# Pseudomonas putida petC Ubiquinol--cytochrome c reductase, cytochrome c1

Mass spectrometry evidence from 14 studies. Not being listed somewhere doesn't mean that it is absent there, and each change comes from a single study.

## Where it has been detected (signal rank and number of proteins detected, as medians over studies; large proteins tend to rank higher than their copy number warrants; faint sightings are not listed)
- cultured cells | #350 of 2000 (14 studies, middle half 230 to 520)

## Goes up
- evolved strain LSM1 vs parental strain JE3692, both in glucose minimal medium [cells of engineered Pseudomonas putida KT2440 strains]: 2.7× (n=4)
- evolved strain LSM1 vs parental strain JE3692, both in high sugar mixture medium [cells of engineered Pseudomonas putida KT2440 strains]: 1.6× (n=4)
- CRISPRi PP_0812+PP_0813 vs control strain [Pseudomonas putida KT2440 CRISPRi strains engineered for isoprenol production]: 1.8× (n=3)
- CRISPRi PP_0812+PP_0815+PP_4189 vs control strain [Pseudomonas putida KT2440 CRISPRi strains engineered for isoprenol production]: 1.5× (n=3)

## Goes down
- p-coumarate added to D-alanine and L-malate vs D-alanine and L-malate alone [engineered Pseudomonas putida KT2440 strain grown in M9 minimal medium]: 1.6× (n=3)
- isoprenol vs no isoprenol [Pseudomonas putida KT2440 strain HGL0496 cultured in M9 glucose medium]: 3.6× (n=3)
- isoprenol vs no isoprenol [Pseudomonas putida KT2440 strain HGL0500 cultured in M9 glucose medium]: 3.9× (n=3)
- isoprenol vs no isoprenol [Pseudomonas putida KT2440 strain HGL0638 cultured in M9 glucose medium]: 4.3× (n=3)
- isoprenol vs no isoprenol [Pseudomonas putida KT2440 strain HGL0640 cultured in M9 glucose medium]: 1.9× (n=3)
- CRISPRi PP_0368+PP_0751+PP_4189 vs control strain [Pseudomonas putida KT2440 CRISPRi strains engineered for isoprenol production]: 1.6× (n=3)
- CRISPRi PP_0751+PP_1317 vs control strain [Pseudomonas putida KT2440 CRISPRi strains engineered for isoprenol production]: 5.3× (n=3)
- CRISPRi PP_0812+PP_0813+PP_1317 vs control strain [Pseudomonas putida KT2440 CRISPRi strains engineered for isoprenol production]: 5.6× (n=3)